**Putative peroxidase (PA14_28340) in Pseudomonas aeruginosa**

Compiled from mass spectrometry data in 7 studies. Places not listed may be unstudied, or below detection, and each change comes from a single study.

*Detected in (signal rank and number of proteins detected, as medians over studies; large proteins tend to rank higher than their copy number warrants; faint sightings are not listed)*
- pellicle biofilm — rank 330 of 1800 (1 study)
- cultured cells — rank 680 of 2600 (7 studies, 330 to 2100)

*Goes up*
- 24 h carbon starvation (after nitrogen starvation) vs 48 h nitrogen starvation — Pseudomonas aeruginosa UCBPP-PA14 cells in MOPS minimal medium — 1.5x (n=4)
- nutrient-replete growth vs 48 h nitrogen starvation — Pseudomonas aeruginosa UCBPP-PA14 cells in MOPS minimal medium — 4.1x (n=4)